**Sus scrofa XP_003356047.1 protein arginine N-methyltransferase 1 isoform X2**

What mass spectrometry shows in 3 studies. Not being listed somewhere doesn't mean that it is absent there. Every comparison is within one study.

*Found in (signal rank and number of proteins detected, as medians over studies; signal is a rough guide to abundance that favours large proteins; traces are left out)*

* muscle satellite cells [no. 580 of 2700 (1 study)]
* skeletal muscle (thigh) [no. 660 of 1700 (1 study)]
* skeletal muscle (upper arm) [no. 700 of 1600 (1 study)]
* skeletal muscle [no. 820 of 1800 (2 studies, 670 to 980)]
* heart [no. 910 of 1700 (1 study)]